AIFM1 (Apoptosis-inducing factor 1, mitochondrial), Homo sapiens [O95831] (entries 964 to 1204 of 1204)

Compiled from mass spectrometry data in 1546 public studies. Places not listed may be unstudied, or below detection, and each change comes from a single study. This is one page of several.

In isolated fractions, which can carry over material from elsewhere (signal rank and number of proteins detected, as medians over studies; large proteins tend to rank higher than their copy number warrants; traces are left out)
blood plasma, extracellular vesicles [no. 530 of 2700 (2 studies, 370 to 700)]
pancreatic ductal adenocarcinoma cells, secretome [no. 580 of 3100 (1 study)]
LNCaP cells, extracellular vesicles [no. 650 of 3800 (1 study)]
liver, RIPA-insoluble fraction [no. 420 of 1600 (1 study)]
SH-SY5Y cells, plasma membrane [no. 740 of 4600 (1 study)]
HL-60 cells, SMA-resistant membranes [no. 410 of 1400 (1 study)]
P493-6 cells, membranes [no. 580 of 2700 (1 study)]
Caco-2 cells, membranes [no. 580 of 2600 (1 study)]
NLF cells, plasma membrane [no. 740 of 4300 (1 study)]
NGP cells, plasma membrane [no. 840 of 5500 (1 study)]
foreskin fibroblasts, cytoplasm [no. 890 of 5900 (1 study)]
iPSC-derived cardiac fibroblast matrix, decellularized extracellular matrix [no. 880 of 5700 (1 study)]
LoVo cells, culture medium [no. 540 of 2100 (1 study)]
MIA PaCa-2 cells, culture medium [no. 600 of 2600 (2 studies, 520 to 680)]
3D bone model, culture medium [no. 560 of 2300 (1 study)]
plasma cells, cell surface [no. 700 of 3500 (1 study)]
iPSC-derived astrocytes, culture medium [no. 670 of 3100 (1 study)]
SW480 cells, culture medium [no. 730 of 3700 (2 studies, 590 to 870)]
fibroblasts, mitochondria-enriched membranes [no. 670 of 3100 (1 study)]
HCT116 cells, culture medium [no. 600 of 2500 (1 study)]
PC-3 cells, extracellular vesicles [no. 740 of 3600 (1 study)]
MDA-MB-468 cells, culture medium [no. 610 of 2400 (1 study)]
HEK293 cells, polysome fractions 11-20 [no. 610 of 2300 (1 study)]
L363 cells, cell surface [no. 710 of 3000 (1 study)]
HEK293T cells, microsomes [no. 1100 of 6400 (1 study)]
ASC52telo cells, extracellular vesicles [no. 810 of 3700 (1 study)]
HCT116 cells, cytoplasm [no. 710 of 2700 (1 study)]
BEAS-2B cells, cytoplasm [no. 840 of 3800 (1 study)]
MDS-L cells, nucleus [no. 670 of 2400 (1 study)]
cerebral cortex, microvessels [no. 1100 of 6100 (1 study)]
blood plasma, depleted of abundant proteins [no. 810 of 3100 (2 studies, 200 to 1400)]
KG-1a cells, SMA-resistant membranes [no. 750 of 2700 (1 study)]
engineered vascular tissue, ECM-enriched extract (guanidine) [no. 1300 of 7800 (1 study)]
bronchial epithelial cells, mucus [no. 920 of 4000 (1 study)]
HEK293F cells, cytoplasm [no. 1100 of 5700 (1 study)]
HEK293F cells, nucleus [no. 1100 of 5100 (1 study)]
HEK293 cells, chromatin [no. 1000 of 4500 (1 study)]
16HBE14o- cells, microvesicles [no. 980 of 3800 (1 study)]
NB-EBC1 cells, plasma membrane [no. 1100 of 5000 (1 study)]
Jurkat cells, extracellular vesicles [no. 1100 of 4600 (1 study)]
HUVEC, culture medium [no. 920 of 3100 (1 study)]
BLaER1 cells, chromatin [no. 1100 of 4800 (1 study)]
BEAS-2B cells, nucleus [no. 1000 of 3600 (1 study)]
NBL-S cells, plasma membrane [no. 1200 of 4800 (1 study)]
hippocampus, lysis buffer extract [no. 1200 of 4300 (1 study)]
nasal epithelial cells, mucus [no. 1200 of 4000 (1 study)]

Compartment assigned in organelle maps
mitochondrion [U2OS cells, NCI-H1975 cells, NCI-H2009 cells, MRC-5 cells, fibroblasts, HFFF2 cells, liver, HEK293 cells, SGBS adipocytes, THP-1 cells, iPSC-CMs, CFBE41o- cells, A549 cells]

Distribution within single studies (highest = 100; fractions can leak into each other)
biliary tract cancer cell lines 100, prostate cancer cell lines 94, liver cancer cell lines 77, endometrium cancer cell lines 74, down to pleura cancer cell lines 47
BT-549 cells 100, LCC2 cells 84, SK-BR-3 cells 84, MCF7 cells 67, down to HCC1569 cells 52
hepatocytes 100, Kupffer cells 16, hepatic stellate cells 6, liver sinusoidal endothelial cells 2
HT-29 cells 100, RKO cells 74, induced pluripotent stem cells 54
EBV B lymphoblastoid cells cell surface 100, BEL-1 cells cell surface 72, BV-173 cells cell surface 71, RS4;11 cells cell surface 64, down to KOPN-8 cells cell surface 27
UT-7 cells 100, SIG-M5 cells 95, SET-2 cells 95, MV4-11 cells 94, down to THP-1 cells 39
G-361 cells 100, SK-MEL-3 cells 83, SK-MEL-1 cells 58, A375 cells 51, down to RPMI-7951 cells 32
Kasumi-10 cells 100, MN-60 cells 78, ALL-PO cells 76, CCRF-SB cells 71, down to 380 cells 42
KYSE-270 cells 100, TT cells 60, SU.86.86 cells 43, COR-L24 cells 38
MIA PaCa-2 cells 100, Hs 766T cells 91, AsPC-1 cells 76, PL45 cells 44
SK-BR-3 cells membranes 100, Caco-2 cells membranes 58, PNT2 cells membranes 28
MKN cells 100, NUGC cells 91, HFE cells 36
fractions of trophectoderm stem cells: nanovesicles 100, whole 47
HEK293T cells 100, Jurkat cells 66, SK-N-AS cells 44, CAL-33 cells 43
HEK293T cells 100, HCT116 cells 44, RPE1 cells 36, U2OS cells 34
Hep3B cells 100, HuH-1 cells 92, PLC/PRF/5 cells 83, HepG2 cells 80, down to HLF cells 43
NCI-H1975 cells 100, MCF7 cells 91, K562 cells 87, SK-MEL-2 cells 67, down to SK-MEL-147 cells 17
MIA PaCa-2 cells 100, AsPC-1 cells 97, PANC-1 cells 66, SW1990 cells 36, down to HPAC cells 30
LNCaP cells 100, HepG2 cells 81, A549 cells 63, GAMG cells 57, down to U2OS cells 22
NCI-H23 cells culture medium 100, NCI-H1437 cells culture medium 60, NCI-H1975 cells culture medium 35
OVSAHO cells 100, KURAMOCHI cells 70, CaOV3 cells 47, JHOC-5 cells 38, down to ES-2 cells 11
bone marrow reticulocytes 100
fractions of neural stem cells: cytosol 100, whole 92, nucleus 50
K562 cells 100, MOLM-16 cells 48, NOMO-1 cells 43
BT-549 cells 100, MCF10A cells 68, MDA-MB-231 cells 27
fractions of HEK293T cells: whole 100, microsomes 50, REEP5-positive ER membrane vesicles 49
fractions of HEK293T cells: whole 100, SEC61b-positive ER membrane vesicles 48, microsomes 30
fractions of MDA-MB-231 cells: motile vesicles 100, blebbisomes 52, large extracellular vesicles 22, small extracellular vesicles 3

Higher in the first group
6 Gy irradiation (48 h) vs untreated, in PBRM1 knockout cells — human 1BR3-hTERT immortalized fibroblasts — 1.4× (n=2)
22Rv1 prostate cancer cells vs benign RWPE-1 cells, both in MEM — human 22Rv1 prostate cancer cells vs human RWPE-1 benign prostate epithelial cells — 1.5× (n=3)
osteogenic induction for 14 days vs growth medium (day 0), mock control cells — human ASC/TERT1 adipose-derived mesenchymal stem cells carrying an empty vector — 1.8× (n=3)
osteogenic induction for 14 days vs growth medium (day 0), control shRNA cells — human ASC/TERT1 adipose-derived mesenchymal stem cells carrying a control shRNA vector — 1.8× (n=3)
adipogenic differentiation (14 days) vs undifferentiated — human bone marrow-derived mesenchymal stromal cells expanded in culture — 2.2× (n=5)
conversion into adipocyte-like cells vs non-converted fibroblasts — normal human dermal fibroblasts cultured in vitro — 2× (n=6)
60 days of differentiation vs undifferentiated stem cells — human neocortex-derived neuroepithelial stem cell cultures — 1.9× (n=3)
90 days of differentiation vs undifferentiated stem cells — human neocortex-derived neuroepithelial stem cell cultures — 2.3× (n=3)
120 days of differentiation vs undifferentiated stem cells — human neocortex-derived neuroepithelial stem cell cultures — 1.8× (n=2)
rosiglitazone vs solvent control — adipocytes differentiated in culture from stromal vascular fraction cells of human subcutaneous adipose tissue — 5.1× (n=7)
Barrett's esophagus vs normal esophagus — esophageal biopsies from humans — 3× (n=5)
eosinophilic esophagitis vs healthy control — esophageal epithelial biopsies from adults — 1.9× (n=10)
STIL vs FOXJ1-negative epithelium — laser-microdissected epithelial cells from human fallopian tube lesions and high-grade serous carcinoma — 1.6× (n=8)
gefitinib-resistant HCC827/GR vs parental HCC827 — human HCC827 lung adenocarcinoma cells — 1.9× (n=3)
MRPS27 knockout vs wild type — human HEK293 cells — 2.2× (n=4)
10 µM tebufenpyrad vs DMSO solvent control, 24 h — culture medium of differentiated human HepaRG cells — 1.7× (n=3)
day 12 of hepatogenic differentiation vs day 0 undifferentiated — human induced pluripotent stem cells undergoing hepatogenic differentiation — 1.6× (n=4)
day 12 of HC3X differentiation vs day 0 undifferentiated — human induced pluripotent stem cells undergoing hepatogenic differentiation — 3.6× (n=4)
day 20 of HC3X differentiation vs day 0 undifferentiated — human induced pluripotent stem cells undergoing hepatogenic differentiation — 4.6× (n=4)
replicative senescent vs proliferative, both ATP-supplemented — NP-40-insoluble fraction of human IMR90 lung fibroblasts — 1.6× (n=4)
induced hepatocytes vs iPSCs, both control — induced hepatocytes differentiated from human iPSCs in culture vs human induced pluripotent stem cells — 2.8× (n=5)
day 40 neurons vs undifferentiated iPSCs — human iPSC-derived NGN2-induced glial-free excitatory neurons (igNeurons) differentiated from iPSCs — 1.8× (n=3)
aneurysm tissue without thrombus vs control aorta — infrarenal abdominal aorta tissue from human adults — 1.7× (n=5)
day 60 vs day 5 of maturation, wild type — human iPSC-derived cardiomyocytes — 5.9× (n=3)
day 60 vs day 5 of maturation, cTnC D65A mutant — human iPSC-derived cardiomyocytes — 3.2× (n=3)
day 7 of neuronal differentiation vs undifferentiated iPSCs — human KOLF2.1J iPSCs differentiated into neurons in culture — 1.7× (n=5)
day 5 vs day 0 of doxycycline-induced NGN3 differentiation — human NGN3-inducible iPSC-derived neurons (NGN3m line) differentiated in culture — 1.8× (n=3)
day 7 of differentiation vs day 0 iPSCs — human Ff-I01 iPSCs differentiated into hepatocyte-like cells in 2D culture — 1.3× (n=3)
day 11 of differentiation vs day 0 iPSCs — human Ff-I01 iPSCs differentiated into hepatocyte-like cells in 2D culture — 1.5× (n=3)
day 13 of differentiation vs day 0 iPSCs — human Ff-I01 iPSCs differentiated into hepatocyte-like cells in 2D culture — 2.9× (n=3)
day 17 of differentiation vs day 0 iPSCs — human Ff-I01 iPSCs differentiated into hepatocyte-like cells in 2D culture — 6.9× (n=2)
day 21 of differentiation vs day 0 iPSCs — human Ff-I01 iPSCs differentiated into hepatocyte-like cells in 2D culture — 5.3× (n=3)
apical-out suspension culture vs Matrigel culture, both in differentiation medium for 6 days — human jejunal enteroids derived from adult stem cells — 1.8× (n=4)
PMA vs untreated, in SNORD98-inactivated cells — human K562 cells with SNORD98 gene inactivated — 1.5× (n=4)
PMA vs untreated, in SNORD91A-inactivated cells — human K562 cells with SNORD91A gene inactivated — 1.7× (n=4)
hypoxia (1% O2, 48 h) vs normoxia at day 20 — iPSC-derived kidney organoids at day 20 of differentiation — 2.3× (n=4)
differentiation day 1 (24 h) vs proliferating myoblasts (day -1) — immortalized human KM155C25 skeletal muscle satellite cells — 1.5× (n=3)
differentiation day 2 (48 h) vs proliferating myoblasts (day -1) — immortalized human KM155C25 skeletal muscle satellite cells — 1.6× (n=3)
differentiation day 3 (72 h) vs proliferating myoblasts (day -1) — immortalized human KM155C25 skeletal muscle satellite cells — 1.8× (n=3)
differentiation day 4 (96 h) vs proliferating myoblasts (day -1) — immortalized human KM155C25 skeletal muscle satellite cells — 1.9× (n=3)
hepatocellular carcinoma vs intrahepatic cholangiocarcinoma on normal liver — fresh-frozen tumour tissue from patients with liver or bile duct cancers — 2.2× (n=6)
LNCaP prostate cancer cells vs benign RWPE-1 cells, both in MEM — human LNCaP prostate cancer cells vs human RWPE-1 benign prostate epithelial cells — 2.2× (n=3)
lung adenocarcinoma vs matched adjacent normal lung — surgically resected lung tissue from lung adenocarcinoma patients — 2.4× (n=22)
M2 macrophages vs monocytes — monocyte-derived myeloid cells from healthy human blood donors vs monocytes from healthy human blood donors — 1.7× (n=3)
co-culture with neural progenitor cells vs spheroids alone — human MCF-7 breast cancer cells FACS-sorted from 3D spheroids — 1.8× (n=4)
tamoxifen-resistant (TAMR) vs parental, both serum-starved and unstimulated — human MCF7 breast cancer cells — 2.1× (n=3)
tamoxifen-resistant (TAMR) cells with 4-hydroxytamoxifen vs parental cells in normal medium — human MCF7 breast cancer cells — 1.9× (n=3)
long-term estrogen deprivation vs parental regular medium — human MCF7 breast cancer cells — 1.5× (n=3)
palbociclib (7 days) vs DMSO, in serum-containing medium — human MDA-MB-231 breast cancer cells — 1.7× (n=2)
palbociclib (7 days) vs DMSO, serum-free medium for the last 24 h — human MDA-MB-231 breast cancer cells — 1.7× (n=3)
palbociclib (7 days) vs DMSO — serum-free culture medium of human MDA-MB-231 breast cancer cells — 1.7× (n=3)
radioresistant vs parental (radiosensitive) — human MDA-MB-231 triple-negative breast cancer cells — 1.7× (n=3)
doxycycline-induced EWSR1-FLI1 knockdown vs untreated — human MHH-ES-1 Ewing sarcoma cells with doxycycline-inducible EWSR1-FLI1 shRNA — 1.5× (n=3)
E14 (1 µM, 18 h) vs DMSO — human MM.1S multiple myeloma cells — 2.6× (n=4)
100 nM crenolanib vs DMSO control — human MOLM-14 acute myeloid leukemia cells — 1.4× (n=3)
interleukin-4 (M2a polarisation) vs M-CSF-only control — surface proteins of human monocyte-derived macrophages differentiated in culture from CD14+ blood monocytes — 2.1× (n=2)
RMC-7977 (168 h) vs DMSO — human PANC-1 pancreatic cancer cells — 1.5× (n=3)
day 59 duct-like organoids vs day 13 pancreatic progenitors — pancreatic cells differentiated in vitro from human embryonic stem cell line HUES8 — 1.6× (n=3)
500 nM brequinar (7 days) vs DMSO — human PaTu-8902 pancreatic cancer cells — 1.5× (n=3)
5 uM brequinar (7 days) vs DMSO — human PaTu-8902 pancreatic cancer cells — 1.7× (n=3)
retinoic acid in 10% FBS for 6 days vs undifferentiated — human SH-SY5Y neuroblastoma cells — 2× (n=3)
differentiation for 10 days vs undifferentiated, wild type — human SH-SY5Y neuroblastoma cells — 1.9× (n=3)
FB23-2 (8 µM, 24 h) vs DMSO — patient-derived SU-DIPGXIII diffuse midline glioma cells — 1.9× (n=3)
oxaliplatin vs untreated, both with OGT knockdown — human SW620 colorectal cancer cells — 2.1× (n=3)
SW620 vs SW480 cells — human SW620 colorectal adenocarcinoma cells vs human SW480 colorectal adenocarcinoma cells — 1.3× (n=3)
TNF plus cycloheximide (24 h) vs before treatment — culture supernatant of human THP-1 cells — 3.4× (n=4)
PMA-differentiated M0 macrophages vs undifferentiated THP-1 monocytes — PMA-differentiated human THP-1 macrophages vs human THP-1 cells — 2.4× (n=3)
DON vs untreated — human U937 promonocytic cells — 1.4× (n=3)
DON plus prostratin vs untreated — human U937 promonocytic cells — 1.5× (n=3)

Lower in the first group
riboflavin-deficient vs 1 µM riboflavin medium, 96 h — human A375 melanoma cells — 2.3× (n=5)
riboflavin-deficient vs 1 µM riboflavin medium, 144 h — human A375 melanoma cells — 3.1× (n=5)
EBV infection (2 days) vs uninfected — primary B cells isolated from human peripheral blood and cultured — 1.3× (n=3)
3D culture vs 2D culture — human C3A hepatocellular carcinoma cells — 1.6× (n=3)
day 43 vs day 0 of differentiation — human cerebral organoids derived from stem cells — 1.3× (n=4)
day 70 vs day 0 of differentiation — human cerebral organoids derived from stem cells — 1.5× (n=4)
day 120 vs day 0 of differentiation — human cerebral organoids derived from stem cells — 1.6× (n=4)
CHIP knockout vs wild type, both with DMSO — human cultured cell line — 1.7× (n=3)
CHIP knockout vs wild type, both treated with 17-AAG — human cultured cell line — 1.7× (n=3)
HNF4A DNA-binding domain deletion vs wild type, at day 9 — hepatic progenitor cells (day 9 of differentiation) derived from human embryonic stem cells — 1.7× (n=4)
HNF4A DNA-binding domain deletion vs wild type, at day 16 — immature hepatocytes (day 16 of differentiation) derived from human embryonic stem cells — 3.1× (n=4)
25 µM mitragynine (24 h) vs DMSO vehicle — human HT-29 colorectal adenocarcinoma cells — 1.6× (n=5)
passage 0 vs day 17 of differentiation — human induced pluripotent stem cells differentiated into keratinocytes in culture — 1.6× (n=5)
chronic BRAF-inhibitor resistant vs parental, both DMSO-treated — human K029A melanoma cells — 1.9× (n=3)
MYLIP knockdown vs non-targeting control — lysosomes isolated by Lyso-IP from human K562 CRISPRi cells (total lysosomal extract) — 1.4× (n=3)
ATP6V1E1 knockdown vs non-targeting control — lysosomes isolated by Lyso-IP from human K562 CRISPRi cells (total lysosomal extract) — 1.3× (n=3)
imatinib-resistant ImR vs parental K562, both drug-free — human K562 chronic myeloid leukemia cells and their imatinib-resistant derivative ImR — 1.9× (n=4)
chromophobe renal cell carcinoma tumour vs adjacent healthy kidney tissue — adjacent non-tumour kidney tissue from patients with chromophobe renal cell carcinoma — 1.7× (n=10)
diabetic kidney disease vs non-diseased kidney — formalin-fixed paraffin-embedded kidney explant tissue from humans — 1.5× (n=5)
day 34 vs day 22 of differentiation — kidney organoids differentiated from human induced pluripotent stem cells — 2× (n=3)
hepatocellular carcinoma tumor vs adjacent non-tumor tissue — liver tissue from patients with hepatocellular carcinoma — 2.4× (n=124)
hepatocellular carcinoma tumor vs matched adjacent non-tumor tissue — liver tissue of hepatocellular carcinoma patients — 1.6× (n=8)
lymphocyte-rich hepatocellular carcinoma vs adjacent normal tissue — formalin-fixed paraffin-embedded liver tissue from patients with hepatocellular carcinoma — 2.2× (n=13)
CL1-5 cell line vs CL1-0 cell line — membrane proteins from human lung adenocarcinoma cell lines — 3.7× (n=3)
squamous cell carcinoma vs adenocarcinoma — early-stage non-small cell lung cancer tumours — 1.3× (n=32)
MDA-MB-231 triple-negative breast cancer cells vs non-tumorigenic MCF-10A cells — human MDA-MB-231 breast cancer cells vs human MCF-10A breast epithelial cells — 2.5× (n=9)
formalin-fixed paraffin-embedded vs fresh frozen preservation — WHO grade I meningioma tumour tissue from patients — 1.9× (n=8)
LPS (100 ng/ml, 4 h) vs unstimulated — CD14+ monocytes purified from human peripheral blood and cultured 4 h in RPMI with 5% FCS — 2× (n=5)
pancreatoblastoma vs normal — formalin-fixed paraffin-embedded pancreas tissue from people — 2× (n=9)
pancreatic ductal adenocarcinoma vs normal — formalin-fixed paraffin-embedded pancreas tissue from people — 2.7× (n=9)
pancreatoblastoma vs acinar cell carcinoma — formalin-fixed paraffin-embedded pancreas tissue from people — 1.9× (n=10)
day 18 vs day 0 of neuronal induction, 3D culture — human ReNcell neural stem cells differentiated into neurons — 1.5× (n=2)
periprosthetic joint infection vs non-infectious arthroplasty failure — sonicate fluid from arthroplasty components removed at revision surgery from people — 2.9× (n=24)
severe obesity vs non-obese controls — visceral abdominal adipose tissue of adults — 1.5× (n=16)

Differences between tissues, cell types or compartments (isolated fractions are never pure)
embryonal carcinoma cells vs foreskin fibroblasts — Homo sapiens — 1.8× higher (n=3)
density fraction 7 (mitochondria-enriched EVs) vs fraction 4 (endo-lysosomal-enriched EVs) — extracellular vesicles isolated by density gradient from postmortem brain tissue of individuals with Alzheimer's disease — 4.2× higher (n=8)
density fraction 8 vs fraction 1 — extracellular vesicles isolated by density gradient from postmortem brain tissue of individuals with Alzheimer's disease — 3.9× higher (n=5)
membrane/organelle fraction vs cytosol, resting cells — Homo sapiens CD4+ T cells — 6.3× higher (n=3)
nucleus vs cytoplasm in mock-infected cells — Homo sapiens cultured cells — 2.8× lower (n=4)
cultured fibroblasts vs cultured keratinocytes — Homo sapiens — 3.3× lower (n=5)
exomeres vs extracellular vesicle pellet, 2D culture — conditioned medium of human DiFi colorectal cancer cells — 6.5× higher (n=3)
supermeres vs extracellular vesicle pellet, 2D culture — conditioned medium of human DiFi colorectal cancer cells — 27× higher (n=3)
supermeres vs extracellular vesicle pellet, 3D culture — conditioned medium of human DiFi colorectal cancer cells — 3.5× higher (n=3)
fibroblastic foci vs IPF alveoli — laser-capture microdissected formalin-fixed lung tissue from humans — 1.9× higher (n=12)
foreskin fibroblasts vs HS980 embryonic stem cells — Homo sapiens — 1.6× lower (n=3)
nuclear vs cytoplasmic fraction, mock-infected — Homo sapiens foreskin fibroblasts — 2.5× lower (n=3)
microsomes vs cell lysate — human HEK293T cells expressing cleavable epitope-tagged REEP5 — 2.1× lower (n=3)
microsomes vs cell lysate — human HEK293T cells expressing cleavable epitope-tagged SEC61b — 3.1× lower (n=3)
hepatic stellate cells vs hepatocytes — Homo sapiens — 16× lower (n=3)
HepG2 cells vs PH5CH hepatocytes — Homo sapiens — 1.6× higher (n=3)
HT-29 cells vs iPSCs — Homo sapiens — 1.8× higher (n=3)
neurites vs somata, wild-type ZNF804A — Homo sapiens iPSC-derived cortical neurons — 1.6× lower (n=5)
30,000 g pellet vs 10,000 g pellet — extracellular vesicles from conditioned medium of human Jurkat cells — 3.2× lower (n=3)
100,000 g pellet vs 10,000 g pellet — extracellular vesicles from conditioned medium of human Jurkat cells — 3.5× lower (n=3)
KURAMOCHI vs NIHOVCAR3 cells — Homo sapiens — 1.8× higher (n=6)
liver sinusoidal endothelial cells vs hepatocytes — Homo sapiens — 43× lower (n=3)
low-density vs normal-density neutrophils, both from G-CSF-treated donors — Homo sapiens — 2× higher (n=6)
low-density vs normal-density neutrophils, both after surgery — Homo sapiens — 3.1× higher (n=4)
MoVes vs small EVs — extracellular vesicles from human MDA-MB-231 breast cancer cells — 33× higher (n=3)
nucleus vs whole cell input — human neural stem cells — 1.8× lower (n=4)
nucleus vs cytosol — human neural stem cells — 1.8× lower (n=4)
hSYN1::dTomato+ neurons vs SOX2::EGFP+ progenitors at day 60 — Homo sapiens — 1.6× higher (n=3)
hSYN1::dTomato+ neurons vs SOX2::EGFP+ progenitors at day 90 — Homo sapiens — 1.6× higher (n=3)
islets vs exocrine tissue, non-pregnant — Homo sapiens — 1.6× lower (n=6)
stroma vs tumor epithelium — Homo sapiens — 4× lower (n=15)
RKO cells vs iPSCs — Homo sapiens — 1.4× higher (n=3)
small extracellular vesicles vs cell lysate — human SW480 colorectal cancer cells — quantified only in SW480 lysate (n=3)
small membrane-bound remnants vs cell lysate — human SW480 colorectal cancer cells — 19× lower (n=3)
large extracellular vesicles vs cell lysate — human SW620 colorectal cancer cells — 24× lower (n=3)
small membrane-bound remnants vs cell lysate — human SW620 colorectal cancer cells — 3.1× lower (n=3)

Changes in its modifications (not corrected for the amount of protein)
K109 acetylation (O95831): HDAC3 knockout with catalytically inactive HDAC3 vs wild type — human HAP1 cells — 1.5× lower (n=3)
K244 acetylation (O95831): HDAC3 knockout with catalytically inactive HDAC3 vs wild type — human HAP1 cells — 1.4× lower (n=3)
K255 acetylation (O95831): HDAC3 knockout with catalytically inactive HDAC3 vs wild type — human HAP1 cells — 1.4× lower (n=3)
K337 acetylation (O95831): HDAC3 knockout with catalytically inactive HDAC3 vs wild type — human HAP1 cells — 1.4× lower (n=3)
K606 acetylation (O95831): HDAC3 knockout with catalytically inactive HDAC3 vs wild type — human HAP1 cells — 1.4× lower (n=3)
S100 phosphorylation (O95831): 10% serum (10 min) vs untreated — human BT-474 cells — 8.7× higher (n=4)
S100 phosphorylation (O95831): copanlisib plus subasumstat (24 h) vs vehicle control (24 h) — human pancreatic ductal adenocarcinoma cells — 1.9× higher (n=3)
S118 phosphorylation (O95831): MRTX1257 (24 h) vs DMSO — human MIA PaCa-2 pancreatic cancer cells — 1.9× higher (n=4)
S118 phosphorylation (O95831): cisplatin for 24 h vs untreated, V5-CT45 cells — human OVCAR5 ovarian cancer cells — 2.2× lower (n=4)
S266 phosphorylation (O95831): PIM3 overexpression vs control — human liver cancer cells — 1.8× lower (n=3)
S266 phosphorylation (O95831): DYRK1A(WT)-SFB overexpression vs parental — human RPE-1 retinal pigment epithelial cells — 1.5× higher (n=4)
S266 phosphorylation (O95831): kinase-dead DYRK1A(K188R)-SFB vs wild-type DYRK1A-SFB overexpression — human RPE-1 retinal pigment epithelial cells — 1.7× lower (n=4)
S268 phosphorylation (O95831): CT45 siRNA vs control siRNA, carboplatin — human 59M ovarian cancer cells — 1.9× lower (n=4)
S268 phosphorylation (O95831): mavacamten vs DMSO control — human cardiac organoids derived from pluripotent stem cells in culture — 1.8× lower (n=4)
S268 phosphorylation (O95831): long-term estrogen-deprived (LTED) vs parental, both serum-starved and unstimulated — human MCF7 breast cancer cells — 2.6× higher (n=3)
S268 phosphorylation (O95831): cisplatin for 24 h vs untreated, V5-CT45 cells — human OVCAR5 ovarian cancer cells — 1.8× lower (n=4)
S268 phosphorylation (O95831): DYRK1B-SFB overexpression (doxycycline, 36 h) vs DYRK1B control line — human RPE1 epithelial cells — 1.7× higher (n=2)
S268 phosphorylation (O95831): DYRK1A(WT)-SFB overexpression vs parental — human RPE-1 retinal pigment epithelial cells — 1.8× higher (n=4)
S268 phosphorylation (O95831): kinase-dead DYRK1A(K188R)-SFB vs wild-type DYRK1A-SFB overexpression — human RPE-1 retinal pigment epithelial cells — 2× lower (n=4)
S268 phosphorylation (O95831): 2 µM rosiglitazone vs solvent control — differentiated human SGBS adipocytes at day 12 — 1.5× higher (n=4)
S268 phosphorylation (O95831): 8 days vs 0 min of differentiation — human pluripotent stem cells differentiating into cerebral organoids — 1.6× higher (n=4)
S268 phosphorylation (O95831): LB-100 (4 µM, 12 h) vs untreated — human SW-480 colorectal adenocarcinoma cells — 1.5× lower (n=4)
S519 phosphorylation (O95831): cisplatin for 24 h vs untreated, V5-CT45 cells — human OVCAR5 ovarian cancer cells — 1.7× lower (n=4)
T105 phosphorylation (O95831): 10% serum (10 min) vs untreated — human HaCaT cells — 6.3× lower (n=4)
T105 phosphorylation (O95831): pancreatic tumor vs non-tumor tissue — human pancreatic tissue — 2.3× lower (n=15)
T105 phosphorylation (O95831): copanlisib plus subasumstat (24 h) vs vehicle control (24 h) — human pancreatic ductal adenocarcinoma cells — 2.1× higher (n=3)